# Taxilin beta (Txlnb), Rattus norvegicus

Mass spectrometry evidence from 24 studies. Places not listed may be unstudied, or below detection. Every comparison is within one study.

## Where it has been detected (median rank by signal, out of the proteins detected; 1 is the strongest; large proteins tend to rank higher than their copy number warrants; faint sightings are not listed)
  left ventricle  no. 710 of 5400 (1 study)
  right atrium  no. 760 of 5700 (1 study)
  right ventricle  no. 760 of 5300 (1 study)
  left atrium  no. 780 of 5600 (1 study)
  heart left ventricle  no. 750 of 3300 (4 studies, 420 to 1200)
  heart  no. 970 of 4200 (9 studies, middle half 670 to 1200)
  primitive heart tube  no. 1600 of 7100 (1 study)
  cardiomyocytes  no. 1800 of 4000 (3 studies, 1700 to 2000)
  skeletal muscle  no. 1800 of 3400 (1 study)
  atrial cardiomyocytes  no. 3000 of 4400 (1 study)

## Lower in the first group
  Tbx18 transduction vs GFP transduction — neonatal rat ventricular myocytes in culture — 1.8× (n=5)

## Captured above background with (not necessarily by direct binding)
  biotinylated (+H2O2) vs non-activated (-H2O2) Cavβ2b-APEX2 pull-down — streptavidin pull-downs from adult rat cardiomyocytes expressing Cavβ2b-V5-APEX2, treated with biotin-phenol — quantified only in with H2O2 (n=3)
  PDE2A2-mCherry pull-down vs mCherry alone — RFP-Trap pull-downs from neonatal rat ventricular myocytes — 1100× (n=3)

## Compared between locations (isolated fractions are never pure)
  defect callus with scaffold vs contralateral bone, diabetic rats, 21 days — femoral bone tissue of rats — 1.5× higher (n=4)